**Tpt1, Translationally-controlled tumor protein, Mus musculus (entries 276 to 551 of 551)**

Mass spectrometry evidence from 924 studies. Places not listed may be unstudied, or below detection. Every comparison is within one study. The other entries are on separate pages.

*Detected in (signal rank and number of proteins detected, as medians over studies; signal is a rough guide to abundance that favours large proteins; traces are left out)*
retina — #780 of 3800 (14 studies, middle half 660 to 1400)
tear fluid — #460 of 1300 (2 studies, 310 to 610)
dentate gyrus — #790 of 3800 (2 studies, 690 to 880)
embryonic heart ventricle — #290 of 500 (1 study)
neural retina — #1000 of 6200 (2 studies)
EpH4 cells — #550 of 1800 (1 study)
kidney (Mus musculus with Mouse kidney parvovirus) — #590 of 2100 (1 study)
distal colon — #1000 of 6000 (1 study)
bronchoalveolar lavage fluid — #570 of 1900 (2 studies, 530 to 600)
thalamus — #940 of 5200 (2 studies, 840 to 1000)
motor cortex — #600 of 2100 (1 study)
ventral tegmental area — #770 of 3200 (1 study)
embryo head — #1200 of 7400 (1 study)
Hoxb8-FL cells — #700 of 2600 (1 study)
kidney abscess (Mus musculus with Staphylococcus aureus) — #630 of 2100 (1 study)
trachea — #490 of 1300 (1 study)
microglia — #1000 of 5600 (10 studies, middle half 750 to 1300)
gonadal white adipose tissue — #450 of 1000 (1 study)
liver endothelial cells — #880 of 4100 (1 study)
nucleus accumbens — #600 of 1900 (3 studies, 500 to 710)
blood basophils — #850 of 3700 (1 study)
colon absorptive progenitor cells — #580 of 1600 (1 study)
colon (Mus musculus with Citrobacter rodentium) — #980 of 4700 (1 study)
cortical thymic epithelial cells — #820 of 2900 (1 study)
lymph node fibroblastic reticular cells — #800 of 2800 (1 study)
colon crypt stem cells — #610 of 1600 (1 study)
lacrimal gland — #580 of 1500 (1 study)
tendon — #830 of 3000 (2 studies, 760 to 900)
hepatocytes — #1100 of 5300 (4 studies, 190 to 2000)
ileum — #630 of 1600 (3 studies, 280 to 850)
glomerular endothelial cells — #1000 of 4000 (1 study)
cerebrospinal fluid — #700 of 1900 (4 studies, 590 to 1100)
colon enterocytes — #630 of 1500 (1 study)
cecal contents (microbial community with Mus musculus) — #700 of 1800 (1 study)
small intestine epithelium — #1100 of 4200 (2 studies, 910 to 1300)
tenocytes — #1300 of 6200 (1 study)
visceral adipose tissue — #1300 of 6300 (2 studies, 610 to 2100)
N9 microglia — #1400 of 6300 (1 study)
medial prefrontal cortex — #840 of 2400 (1 study)
hematopoietic stem cells — #670 of 1500 (3 studies, 530 to 4300)
mesangial cells — #1000 of 3500 (1 study)
subcutaneous adipose tissue — #1400 of 6200 (2 studies, 840 to 1900)
colon secretory progenitor cells — #600 of 1100 (1 study)
pulmonary artery smooth muscle cells — #840 of 2200 (1 study)
mixed forebrain culture — #1000 of 3300 (1 study)
cortical projection neurons — #690 of 1400 (1 study)
superior mesenteric artery — #930 of 2400 (1 study)
circle of Willis — #1200 of 4000 (1 study)
aortic root — #960 of 2400 (1 study)
gastric epithelial cells — #1300 of 4400 (1 study)
liver-recruited macrophages — #1300 of 4600 (1 study)
peritoneal exudate cells — #1400 of 4700 (1 study)
kidney cortex — #840 of 1700 (2 studies, 490 to 1200)
NSC-34 cells — #1700 of 6300 (1 study)
thoracic aorta — #2000 of 7900 (1 study)
KP-1 cells — #1400 of 3600 (1 study)
B cells — #1800 of 6000 (3 studies, 330 to 2000)
colon epithelium (Mus musculus with Citrobacter rodentium) — #1900 of 6300 (1 study)
Purkinje cells — #1300 of 2600 (1 study)
Th17 cells — #1700 of 4600 (2 studies, 200 to 3100)
midbrain — #1800 of 5100 (1 study)
peritoneal mast cells — #1800 of 4700 (1 study)
kidney tubules — #2000 of 6100 (2 studies, 1900 to 2200)
blood myeloid cells — #2000 of 6000 (1 study)
kidney glomerulus — #2600 of 8800 (1 study)
nucleus pulposus — #1900 of 4300 (1 study)
skeletal muscle fibers — #1200 of 1800 (1 study)
induced regulatory T cells — #1800 of 3800 (1 study)
hippocampal graft (Homo sapiens with Mus musculus) — #2700 of 7600 (1 study)
inhibitory forebrain neurons — #1900 of 3800 (1 study)
MH22a cells — #3200 of 6300 (1 study)
forebrain excitatory neurons — #2900 of 4700 (1 study)
mammary xenograft tumor (Homo sapiens with Mus musculus) — #4600 of 8100 (1 study)

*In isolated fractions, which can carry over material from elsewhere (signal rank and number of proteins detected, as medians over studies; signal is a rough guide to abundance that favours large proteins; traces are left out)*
MIN6 cells, culture medium — #29 of 1100 (1 study)
dental epithelium, nucleus — #45 of 2000 (1 study)
cortical neuron neurites, neurites — #85 of 4500 (1 study)
embryonic stem cells, nucleus — #84 of 4200 (3 studies, 59 to 620)
MH-S cells, extracellular vesicles — #91 of 4300 (1 study)
gonadal white adipocytes, culture medium — #120 of 6900 (1 study)
Neuro-2a cells, soluble fraction — #61 of 1300 (1 study)
cortical neuron soma, soma — #130 of 5800 (1 study)
Renca cells, extracellular vesicles — #53 of 840 (1 study)
dental epithelium, cytoplasm — #52 of 790 (1 study)
brain microvessels, microvascular fragments — #190 of 9100 (1 study)
bone marrow-derived macrophages, culture medium — #76 of 1200 (1 study)
pancreatic cancer cells, culture medium — #130 of 2800 (1 study)
embryonic fibroblasts, culture medium — #120 of 2300 (2 studies, 55 to 180)
brain endothelial cells, culture medium — #120 of 2000 (1 study)
9091 pancreatic cancer cells, culture medium — #150 of 2700 (1 study)
cancer-associated fibroblasts, culture medium — #170 of 3400 (1 study)
embryonic stem cells, cytosol — #170 of 3300 (1 study)
frontal cortex, synaptosomes — #170 of 3000 (1 study)
bone marrow, cytoplasm — #270 of 7300 (1 study)
astrocytes, culture medium — #190 of 3400 (1 study)
C2C12 cells, cytoplasm — #270 of 6900 (1 study)
hepatocytes, culture medium — #120 of 1400 (1 study)
cortical cultures, culture medium (Mus musculus with Human alphaherpesvirus 1) — #170 of 2600 (1 study)
cytotoxic T cells, culture medium — #110 of 1000 (1 study)
embryonic stem cells, nuclear extract — #200 of 3200 (2 studies, 150 to 250)
cortical cultures, culture medium — #180 of 2500 (1 study)
lung, nuclear extract — #320 of 7400 (1 study)
bone marrow neutrophils, neutrophil extracellular traps — #260 of 4600 (1 study)
fibroblasts, culture medium — #170 of 1900 (2 studies, 150 to 190)
iKras PDAC cells, OOPS organic phase — #200 of 2600 (1 study)
Tm1 cells, culture medium — #120 of 940 (1 study)
hippocampus, soluble fraction — #160 of 1500 (1 study)
embryonic fibroblasts, cytoplasm — #190 of 2000 (1 study)
embryonic fibroblasts, membranes — #260 of 3700 (1 study)
bone marrow neutrophils, neutrophil extracellular traps (Mus musculus with SFTS virus) — #280 of 4200 (1 study)
Melan-a cells, culture medium — #130 of 850 (1 study)
C2C12 myotubes, culture medium — #160 of 1200 (1 study)
pancreas, peptide fraction (molecular weight cut-off filtrate) — #100 of 510 (1 study)
kidney, nuclear extract — #390 of 7200 (1 study)
brain endothelial cells, extracellular vesicles — #340 of 4900 (1 study)
small intestinal epithelial cells, cytosol — #350 of 4900 (1 study)
brain, peptide fraction (molecular weight cut-off filtrate) — #130 of 630 (1 study)
cerebral cortex, cytosol — #500 of 8200 (1 study)
blood serum, VLDL — #180 of 960 (1 study)
mast cell intracellular traps, secretome — #120 of 440 (1 study)
4T1 cells, extracellular vesicles — #200 of 1100 (1 study)
pancreatic cancer cell lines, culture medium — #150 of 650 (1 study)
induced regulatory T cells, cell surface — #300 of 2400 (1 study)
MC38 cells, culture medium — #260 of 1800 (1 study)
K7M2 cells, extracellular vesicles — #180 of 700 (1 study)
skeletal muscle, myofibrillar fraction — #220 of 1100 (1 study)
bone marrow, membranes — #630 of 8500 (1 study)
mesothelial cells, cytosol — #450 of 4200 (1 study)
pancreas, soluble fraction — #450 of 4000 (1 study)
gastrocnemius muscle, soluble fraction — #500 of 4300 (1 study)
hepatic stellate cells, cytosol — #430 of 3100 (1 study)
8661 pancreatic cancer cells, culture medium — #400 of 2600 (1 study)
skeletal muscle, soluble fraction — #440 of 3100 (1 study)
skeletal muscle, cytosol — #310 of 1500 (1 study)
primary myoblasts, cytoplasm — #500 of 3800 (1 study)
hippocampus, cytosol — #720 of 7800 (1 study)
cytotoxic T cells, extracellular vesicles — #350 of 1500 (1 study)
cultured cancer cell lines, extracellular vesicles — #330 of 1400 (1 study)
cerebellar neurons, axons — #300 of 1100 (1 study)
retina photoreceptor segments, photoreceptor segments — #510 of 3000 (1 study)
liver, cytoplasm — #750 of 6600 (1 study)
mesothelial cells, membranes — #720 of 6000 (1 study)
embryonic stem cells, acid-extracted histones — #330 of 1200 (1 study)
T-cell blasts, exosomes — #570 of 3500 (1 study)
B16-F1R2 cells, extracellular vesicles — #400 of 1500 (1 study)
liver, membranes — #620 of 3500 (1 study)
inferior colliculus, synaptosome-enriched P2 fraction — #730 of 4700 (1 study)
epiblast stem cells, chromatin — #700 of 4000 (1 study)
embryonic stem cells, chromatin — #670 of 3500 (3 studies, 630 to 930)
hippocampus, synaptosomes — #780 of 4800 (5 studies, 670 to 1400)
brain, synaptoneurosomes — #800 of 4300 (1 study)
E0771 LM2 cells, plasma membrane — #710 of 3300 (1 study)
cerebral cortex, synaptosomes — #990 of 6400 (2 studies, 680 to 1300)
striatum, synaptosomes — #1100 of 7800 (1 study)
cerebellum, synaptic membranes — #680 of 3000 (1 study)
retina outer nuclear layer, outer nuclear layer — #700 of 3200 (1 study)
liver, nuclear extract — #1000 of 6500 (1 study)
iKras PDAC cells, RNA-bound proteins (OOPS interface) — #590 of 2200 (1 study)
hippocampus, P2 membrane fraction — #680 of 2900 (1 study)
synaptosomes — #710 of 3000 (1 study)
liver, post-nuclear supernatant — #820 of 3800 (1 study)
stem cells, chromatin — #880 of 4300 (1 study)
brain and spinal cord, myelin — #910 of 4400 (1 study)
dermal microvascular endothelial cells, extracellular vesicles — #790 of 3300 (1 study)
cerebral cortex, synaptoneurosomes — #1300 of 8600 (1 study)
liver, mitochondria — #760 of 2700 (1 study)
embryonic stem cells, mitotic chromosomes — #820 of 3100 (1 study)
T-cell blasts, T-cell immunological synaptosomes — #890 of 3300 (1 study)
hepatic stellate cells, membranes — #1000 of 3900 (1 study)
early differentiated embryonic stem cells, chromatin — #1100 of 4200 (1 study)
small intestinal epithelial cells, membranes — #1400 of 6400 (1 study)
C2C12 cells, nucleus — #1400 of 5800 (1 study)
heart, membranes — #1300 of 4900 (1 study)

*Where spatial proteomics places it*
cytosol — E14TG2a cells, RAW264.7 cells

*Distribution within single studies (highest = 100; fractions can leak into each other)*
thymus 100, spleen 80, lung 32, kidney 17
skeletal muscle 100, muscle-tendon junction 80, tendon 28
BV-2 cells 100, cultured microglia 68, microglia 19
skeletal muscle 100, heart 57, gonadal adipose tissue 53, subcutaneous white adipose tissue 47, down to lung 12
fractions of neural stem cells: cytosol 100, whole 50, nucleus 16
fractions of 4T1 cells: motile vesicles 100, blebbisomes 86, small extracellular vesicles 47, large extracellular vesicles 42, down to 2800 g pellet 29

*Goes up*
low-quality vs standard-quality feeder layer, medium at 6 h [conditioned medium of lethally irradiated mouse 3T3-J2 fibroblast feeder cells]: 2x (n=3)
activated vs naive [primary B cells from mouse lymph nodes]: 3.6x (n=3)
LPS and IL-4 (24 h) vs naive [CD19+ B cells sorted from lymph nodes of adult C57BL/6 mice]: 2.2x (n=3)
anti-CD40 (40 h) vs naive [B cells purified from lymph nodes of adult C57BL/6 mice]: 1.5x (n=3)
anti-IgM (40 h) vs naive [B cells purified from lymph nodes of adult C57BL/6 mice]: 2.7x (n=3)
anti-IgM + anti-CD40 (40 h) vs naive [B cells purified from lymph nodes of adult C57BL/6 mice]: 2.4x (n=3)
anti-IgM + anti-CD40 + IL-4 (40 h) vs naive [B cells purified from lymph nodes of adult C57BL/6 mice]: 1.9x (n=3)
anti-IgM + IL-4 (40 h) vs naive [B cells purified from lymph nodes of adult C57BL/6 mice]: 1.6x (n=3)
CD3/CD28 stimulation for 48 h vs not stimulated, Foxk1 knockout [CD8+ T cells from wild-type mice]: 2.1x (n=4)
neonatal vs normal-hearing adult [cochleae of male BALB/c mice vs cochleae of adult male BALB/c mice]: 1.7x (n=3)
ZNG1 mutant vs wild type, both with Beng50 [cultured mouse cells with mutant ZNG1 vs cultured mouse cells with wild-type ZNG1]: 1.6x (n=4)
48 h of epiblast-like cell induction vs untreated [mouse embryonic stem cells (E14TG2a) differentiated towards epiblast-like cells]: 1.6x (n=4)
serum/LIF steady state vs 2iL ground state [mouse E14Tg2a embryonic stem cells]: 1.9x (n=3)
2iL to serum/LIF for 1 day vs 2iL [mouse E14Tg2a embryonic stem cells]: 1.8x (n=3)
epiblast-like cells (48 h differentiation) vs naive embryonic stem cells, both wild type [epiblast-like cells differentiated for 48 h from mouse J1 embryonic stem cells vs naive mouse J1 embryonic stem cells cultured in 2i/LIF]: 1.7x (n=3)
48 h vs 0 h [mouse embryonic stem cell-derived gastruloids]: 1.6x (n=3)
Bud23 knockout (Mck-Cre) vs Cre-negative littermate control [hearts of 26-day-old Bud23 fl/fl mice]: 2.3x (n=3)
ischemia-reperfusion injury vs sham, both on control diet [kidney of male mice]: 1.6x (n=3)
ischemia-reperfusion injury vs sham, both on methionine-deprived diet [kidney of male mice]: 1.8x (n=3)
Apc/Smad4 intestinal cancer cachexia vs wild-type littermates, females [liver of C57BL/6N-background mice]: 1.3x (n=2)
SEKI melanoma xenograft cachexia vs tumour-free controls, females [liver of BALB/c nude mice]: 1.4x (n=2)
SEKI melanoma xenograft cachexia vs tumour-free controls, males [liver of BALB/c nude mice]: 1.4x (n=2)
MYC-driven hepatocellular carcinoma (MYC on) vs normal liver (MYC off) [liver of LAP-tTA/tetO-MYC mice]: 5.9x (n=9)
HPRT1 DsiRNA lipid nanoparticles vs no lipid nanoparticles, LDLR knockout [liver of mice]: 1.7x (n=3)
hepatocyte Tsc1 knockout with RagA GTP vs wild type [livers of adult female mice after 24 h fasting]: 2x (n=4)
partial hepatectomy vs control [liver of mice]: 1.7x (n=7)
LPS vs saline control [lung of adult male C57BL/6 mice]: 1.7x (n=3)
LPS plus insulin vs saline control [lung of adult male C57BL/6 mice]: 1.9x (n=3)
bleomycin vs saline, in Vcan heterozygous mice [lung tissue of mice]: 2.6x (n=3)
bleomycin (21 days) vs PBS, in wild type [lung of adult C57BL/6J mice]: 1.5x (n=3)
IL-4 vs untreated [cultured primary mouse mast cells]: 1.8x (n=4)
IgE and IL-4 vs untreated [cultured primary mouse mast cells]: 2.2x (n=4)
IgE and IL-33 vs untreated [cultured primary mouse mast cells]: 1.8x (n=4)
IL-4 and IL-33 vs untreated [cultured primary mouse mast cells]: 2.6x (n=4)
IgE, IL-4 and IL-33 vs untreated [cultured primary mouse mast cells]: 2.3x (n=4)
low arginine vs normal arginine medium, both with DMSO [mouse MBEC4 brain microvascular endothelial cells]: 1.7x (n=3)
low arginine vs normal arginine medium, both with GCN2iB [mouse MBEC4 brain microvascular endothelial cells]: 1.8x (n=3)
day 21 vs day 7 of osteogenic differentiation [matrix vesicles isolated from extracellular matrix of MC3T3-E1 mouse osteoblast cultures]: 1.3x (n=3)
24 h activation with anti-CD3/CD28 vs resting, young mice [naive CD4+ T cells purified from spleens of mice]: 2.7x (n=3)
valinomycin vs vehicle [mouse NIH-3T3 fibroblasts]: 2x (n=3)
postnatal day 5 vs day 2 [oocytes isolated from mouse ovaries]: 2.6x (n=6)
Mycobacterium abscessus infection vs uninfected [microvesicles isolated from culture medium of mouse RAW 264.7 macrophages]: 2.2x (n=3)
rd10 retinal degeneration vs wild type [retinas of young adult C57BL/6J mice raised in the dark until P28 then in cyclic light]: 1.6x (n=6)
zygotene vs leptotene spermatocytes [sorted male germ cells from mouse testis]: 1.6x (n=3)
activated (CD11a-positive) vs control (CD11a-negative) CD4+ T cells, in P2rx7 knockout mice [flow-sorted splenic CD4+ T cells from Plasmodium chabaudi-infected mice at day 6 of infection]: 1.8x (n=3)
smooth muscle-specific LRP1 knockout vs wild type [superior mesenteric artery of 14-week-old mice]: 3.6x (n=4)
NHWD870 (4 mg/kg, 3 weeks) vs untreated [testis of six-week-old male C57 mice]: 1.3x (n=3)
proximal tubule megalin deletion vs Cre-negative control, before cardiac arrest and CPR [24 h urine collections from adult LRP2(fl/fl);apoE-Cre mice]: 3.9x (n=2)

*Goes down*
trametinib plus nintedanib (7 days) vs untreated [secreted proteins in concentrated culture supernatant of mouse 9091 pancreatic cancer cells]: 1.8x (n=3)
MYCi361 vs untreated, both activated [primary B cells from mouse lymph nodes]: 1.8x (n=3)
quizartinib (24 h) vs untreated [mouse Ba/F3 cells expressing FLT3-ITD with the insertion in the tyrosine kinase domain]: 1.6x (n=4)
mTOR inhibitor (2 days) vs normal E4.5 [single pre-implantation mouse embryos]: 1.5x (n=5)
mTOR inhibitor (5 days) vs normal E4.5 [single pre-implantation mouse embryos]: 2.4x (n=4)
3 months vs 1 month old, wild type [crude synaptic vesicle fraction from brains of mice]: 1.8x (n=3)
12 weeks high-fat diet vs chow diet, in wild type [brown adipose tissue of mice]: 1.4x (n=4)
wild-type C. rodentium-attached cells (6 dpi) vs uninfected [EpCAM+ colonic epithelial cells sorted from distal colon of C57BL/6 mice]: 1.3x (n=3)
CRM12 C. rodentium-attached cells (6 dpi) vs uninfected [EpCAM+ colonic epithelial cells sorted from distal colon of C57BL/6 mice]: 1.4x (n=3)
C. rodentium-attached vs non-attached cells, wild-type infection at 6 dpi [EpCAM+ colonic epithelial cells sorted from distal colon of C57BL/6 mice]: 1.5x (n=3)
C. rodentium-attached vs non-attached cells, CRM12 infection at 6 dpi [EpCAM+ colonic epithelial cells sorted from distal colon of C57BL/6 mice]: 1.8x (n=3)
CYLD-deficient vs wild-type, day 3 of reprogramming [mouse embryonic fibroblasts and early iPSC colonies during reprogramming with Yamanaka factors]: 2.6x (n=3)
CYLD-deficient vs wild-type, day 4 of reprogramming [mouse embryonic fibroblasts and early iPSC colonies during reprogramming with Yamanaka factors]: 2.1x (n=3)
2i + LIF medium vs serum + LIF medium [chromatin purified by SPACE from 46C mouse embryonic stem cells]: 2.2x (n=2)
8 weeks high-fat diet vs 8 weeks regular chow [epididymal visceral white adipose tissue of mice]: 2x (n=5)
4 weeks high-fat diet then 4 weeks chow vs 8 weeks regular chow [epididymal visceral white adipose tissue of mice]: 2.2x (n=5)
10 µM remdesivir vs infected DMSO control [mouse H2.35 liver epithelial cells]: 1.6x (n=3)
day 4 neutrophils vs day 0 progenitors, control cells [neutrophils differentiated from mouse Hoxb8 cells for 4 days vs mouse Hoxb8 cell-derived progenitors, before differentiation]: 1.8x (n=3)
Slc33a1 knockout with empty vector vs Slc33a1 cDNA add-back [Slc33a1 knockout KPK mouse lung cancer cells]: 1.6x (n=3)
postnatal day 30 vs postnatal day 1, wild type [whole lenses of postnatal day 30 C57BL/6J mice vs whole lenses of postnatal day 1 C57BL/6J mice]: 1.5x (n=3)
NPLC0393 vs no NPLC0393, both with CCl4 [liver of male C57BL/6 mice]: 1.3x (n=3)
osmotic stress (sucrose 450 mosm/L, 24 h) vs control medium, both Bpgm knockdown [mouse embryonic fibroblast (MEF) cells]: 1.7x (n=5)
day 3 vs day 1 after plating, wild-type Erk1 [NIH3T3 mouse fibroblast stable clones expressing human Erk1]: 1.5x (n=3)
24 h 2D culture of primary hepatocytes vs whole liver [primary hepatocytes isolated from liver of adult male C57BL/6NTac mice and 2D-cultured vs liver of adult male C57BL/6NTac mice]: 1.8x (n=8)
old vs young [back skin of mice]: 1.4x (n=4)

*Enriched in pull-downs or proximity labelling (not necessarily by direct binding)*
doxycycline-induced V2 complementation vs no doxycycline [BiCAP GFP-trap pull-downs of FAM134B1-Venus fragment complexes from C2C12 myotubes]: 2.9x (n=4)
Morc3-3xFLAG pull-down vs untagged control pull-down [anti-FLAG pull-downs from crosslinked chromatin of mouse embryonic stem cells]: quantified only in Morc3-FLAG (n=3)
HRP-coated E. coli phagosome labeling vs unlabeled E. coli control [phagosome lumen proximity-labeling pull-downs from immortalized mouse bone marrow-derived macrophages]: quantified only in HRP E. coli (n=3)
BMAL1 pull-down vs IgG control, ZT4 [chromatin immunoprecipitates from formaldehyde-crosslinked lung of C57BL/6N mice]: quantified only in BMAL1 ZT4 (n=3)
FLAG-Trnp1 pull-down vs untagged Trnp1 control [anti-FLAG pull-downs from nuclear extracts of mouse P19 cells expressing Trnp1]: 3x (n=3)
APEX2 labeling vs APEX2-negative control [streptavidin pull-downs from ventral midbrain of adult mice with APEX2 expressed in dopaminergic neurons]: quantified only in VM APEX2 (n=4)

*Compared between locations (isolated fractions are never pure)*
MoVes vs small EVs [extracellular vesicles from mouse 4T1 breast cancer cells]: 2.4x higher (n=3)
MoVes vs large EVs [extracellular vesicles from mouse 4T1 breast cancer cells]: 2x higher (n=3)
brain capillary fraction vs whole brain lysate [Mus musculus]: 4.6x lower (n=4)
GFP-positive interneurons vs GFP-negative cells, both sham [Mus musculus]: 1.7x lower (n=6)
heart vs skeletal muscle [Mus musculus]: 1.9x lower (n=4)
kidney vs liver, ZT4 [Mus musculus nuclear extract]: 2.9x higher (n=3)
kidney vs liver, ZT7 [Mus musculus nuclear extract]: 4.3x higher (n=3)
pericentric heterochromatin vs whole nuclei, liver [Mus musculus liver]: quantified only in liver nuclei (n=3)
lung vs kidney [Mus musculus]: 1.5x higher (n=3)
lung vs liver, ZT7 [Mus musculus nuclear extract]: 4.6x higher (n=3)
nucleus vs whole cell input [mouse neural stem cells]: 3.1x lower (n=4)
nucleus vs cytosol [mouse neural stem cells]: 6.3x lower (n=4)
outer nuclear layer vs photoreceptor segments, in control mice [Mus musculus]: 1.6x lower (n=6)
epithelial cell-enriched fraction vs whole jejunum tissue [Mus musculus]: 1.9x lower (n=9)
TIS vs parental cell lysate [Mus musculus T-cell blasts]: 2.4x lower (n=3)
exosomes vs parental cell lysate [Mus musculus T-cell blasts]: 2.1x lower (n=3)
tendon vs central muscle [soleus muscle of mice, dissected into parts]: 3.6x lower (n=4)
tendon vs muscle-tendon junction [soleus muscle of mice, dissected into parts]: 2.9x lower (n=4)